# Glycine max 6-phosphogluconate dehydrogenase, decarboxylating (LOC100803740) [I1KPH6]

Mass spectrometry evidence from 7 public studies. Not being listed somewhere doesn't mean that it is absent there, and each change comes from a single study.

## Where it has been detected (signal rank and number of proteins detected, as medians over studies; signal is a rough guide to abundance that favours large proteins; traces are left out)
• root	rank 640 of 5500 (1 study)
• leaf	rank 730 of 4500 (2 studies, 640 to 830)
• radicle	rank 680 of 3100 (1 study)
• miso (microbial community with Glycine max)	rank 500 of 1200 (1 study)
• tofu	rank 570 of 1300 (1 study)
• alternative protein food	rank 1500 of 4300 (1 study)
• seed	rank 1600 of 3500 (1 study)